## AMPD1 – AMP deaminase, Sus scrofa

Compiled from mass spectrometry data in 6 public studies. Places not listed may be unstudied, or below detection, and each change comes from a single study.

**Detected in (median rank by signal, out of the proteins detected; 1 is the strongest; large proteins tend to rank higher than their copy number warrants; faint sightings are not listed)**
• skeletal muscle: no. 90 of 1900 (2 studies, 77 to 100)
• skeletal muscle: no. 150 of 780 (1 study)
• fermented sausage (Sus scrofa with Lactococcus lactis): no. 490 of 1900 (1 study)
• longissimus dorsi muscle: no. 950 of 5100 (1 study)

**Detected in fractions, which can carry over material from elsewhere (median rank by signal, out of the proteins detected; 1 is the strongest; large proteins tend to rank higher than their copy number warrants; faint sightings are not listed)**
• meat exudate, peptides below 10 kDa: no. 5 of 99 (1 study)

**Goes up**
• 6 months vs 0 months old, large-body Lijiang pigs, in longissimus dorsi muscle of large-body Lijiang pigs: 26× (n=3)
• 6 months vs 0 months old, small-body Lijiang pigs, in longissimus dorsi muscle of small-body Lijiang pigs: 12× (n=3)

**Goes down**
• storage at -2 C for 25 days vs fresh, in exudate from pork longissimus lumborum muscle, peptides below 10 kDa: 200× (n=3)
• storage at 4 C for 15 days vs fresh, in exudate from pork longissimus lumborum muscle, peptides below 10 kDa: 91× (n=3)
• storage at 10 C for 72 hours vs fresh, in exudate from pork longissimus lumborum muscle, peptides below 10 kDa: 4.1× (n=3)
• storage at 25 C for 15 hours vs fresh, in exudate from pork longissimus lumborum muscle, peptides below 10 kDa: 28× (n=3)
• Duchenne muscular dystrophy model (DMD exon 52 deletion) vs wild type, in skeletal muscle (tibialis cranialis) of 3.5-month-old pigs: 3.1× (n=3)